# BP0725 (Probable ABC transporter, permease protein), Bordetella pertussis

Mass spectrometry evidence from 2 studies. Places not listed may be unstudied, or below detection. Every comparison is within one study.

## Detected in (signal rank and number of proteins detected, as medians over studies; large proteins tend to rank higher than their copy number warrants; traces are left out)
  cultured cells  rank 1400 of 2300 (1 study)

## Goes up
  hfq deletion vs wild type, both in iron-depleted medium, in Bordetella pertussis Tohama I cultured in Steiner-Scholte medium: quantified only in hfq mutant iron-depleted (n=4)
  iron-depleted vs iron-replete medium, hfq mutant, in Bordetella pertussis Tohama I cultured in Steiner-Scholte medium: quantified only in hfq mutant iron-depleted (n=4)
  50 mM MgSO4 modulating conditions vs non-modulating conditions, in wild type, in Bordetella pertussis Tohama I cells grown in Stainer-Scholte medium: 2× (n=5)